Uncharacterized protein (CHLRE_11g477850v5), Chlamydomonas reinhardtii

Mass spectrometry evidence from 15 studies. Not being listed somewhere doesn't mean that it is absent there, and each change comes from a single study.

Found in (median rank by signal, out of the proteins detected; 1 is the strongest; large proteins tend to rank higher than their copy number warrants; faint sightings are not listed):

cultured cells [no. 490 of 2600 (13 studies, middle half 420 to 660)]

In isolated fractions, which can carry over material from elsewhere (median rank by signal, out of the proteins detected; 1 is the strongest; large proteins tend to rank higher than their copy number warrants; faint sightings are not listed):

cultured cells, membranes [no. 160 of 1800 (1 study)]
cultured cells, thylakoids [no. 660 of 2200 (1 study)]

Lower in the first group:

Chlamydomonas reinhardtii CC-4349 cells grown photoautotrophically; very low CO2 (24 h) vs high CO2, in CP12 deletion mutant: 1.7× (n=6)